## Hipk3, Homeodomain-interacting protein kinase 3, Rattus norvegicus

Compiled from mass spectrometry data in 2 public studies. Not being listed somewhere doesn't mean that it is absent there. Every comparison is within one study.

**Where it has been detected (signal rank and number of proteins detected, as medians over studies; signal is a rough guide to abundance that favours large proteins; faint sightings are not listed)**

- INS-1E cells | no. 5600 of 10000 (1 study)

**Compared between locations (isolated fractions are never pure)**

- Rattus norvegicus INS-1E cells; membrane fraction vs total lysate: 2.3-fold lower (n=3)

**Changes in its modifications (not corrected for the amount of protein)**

- S771 phosphorylation (O88850): differentiated rat L6 myotubes; DNP vs untreated: 3.6-fold lower (n=4)
- S771 phosphorylation (O88850): differentiated rat L6 myotubes; aripiprazole vs untreated: 2.6-fold lower (n=4)